Title: Family with sequence similarity 184, member A (Fam184a), Rattus norvegicus [F1LW90]

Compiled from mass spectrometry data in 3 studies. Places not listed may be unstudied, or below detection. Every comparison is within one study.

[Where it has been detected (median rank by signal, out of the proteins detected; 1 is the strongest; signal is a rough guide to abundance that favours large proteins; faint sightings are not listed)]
- INS-1E cells	#3500 of 10000 (1 study)
- bone marrow mesenchymal stromal cells	#4200 of 7300 (1 study)
- neurointermediate lobe of pituitary	#4800 of 7800 (1 study)

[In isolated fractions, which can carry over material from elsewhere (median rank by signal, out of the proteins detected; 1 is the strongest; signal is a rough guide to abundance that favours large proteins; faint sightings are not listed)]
- INS-1E cells, cytoplasm	#1900 of 6800 (1 study)

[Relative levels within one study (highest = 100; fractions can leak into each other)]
- fractions of INS-1E cells: cytoplasm 100, whole 40, nucleus 34, membranes 11

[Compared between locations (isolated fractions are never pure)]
- cytoplasm vs total lysate — Rattus norvegicus INS-1E cells — 1.8x higher (n=3)
- membrane fraction vs total lysate — Rattus norvegicus INS-1E cells — 4.5x lower (n=3)